PF3D7_1350100 Lysine--tRNA ligase in Plasmodium falciparum

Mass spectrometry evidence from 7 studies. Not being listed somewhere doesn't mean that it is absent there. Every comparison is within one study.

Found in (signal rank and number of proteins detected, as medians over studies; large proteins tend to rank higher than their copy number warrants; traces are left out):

asexual blood stage (Plasmodium falciparum with Homo sapiens): rank 190 of 5900 (1 study)
stage V gametocytes: rank 140 of 2300 (1 study)
cultured cells: rank 300 of 3500 (3 studies, 190 to 370)
cultured cells (Plasmodium falciparum with Homo sapiens): rank 780 of 2500 (1 study)
gametocytes: rank 1300 of 4300 (1 study)

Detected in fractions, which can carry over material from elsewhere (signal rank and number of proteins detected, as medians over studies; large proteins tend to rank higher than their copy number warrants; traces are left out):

gametocytes, 25-35% sucrose fraction: rank 110 of 1600 (1 study)
gametocytes, 45-60% sucrose fraction: rank 180 of 1700 (1 study)
gametocytes, 35-45% sucrose fraction: rank 180 of 1700 (1 study)